== Arabidopsis thaliana At5g55125, Ribosomal protein L31 ==

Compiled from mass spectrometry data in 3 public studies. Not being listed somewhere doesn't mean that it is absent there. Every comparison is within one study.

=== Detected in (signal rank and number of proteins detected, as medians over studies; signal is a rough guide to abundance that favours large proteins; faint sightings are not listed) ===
whole plant: #5700 of 10000 (1 study)

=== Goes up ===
leaves of mature rosette of Arabidopsis thaliana | ciaf1-1 mutant vs wild type Col-0 | 1.5× (n=2)

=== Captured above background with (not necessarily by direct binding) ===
streptavidin pull-downs from 7-day-old Arabidopsis thaliana seedlings expressing TurboID-Venus-ROP6 vs streptavidin pull-downs from 7-day-old Arabidopsis thaliana seedlings expressing TurboID-YFP | TurboID-ROP6 pull-down vs TurboID-YFP alone, both mock-treated | 18× (n=3)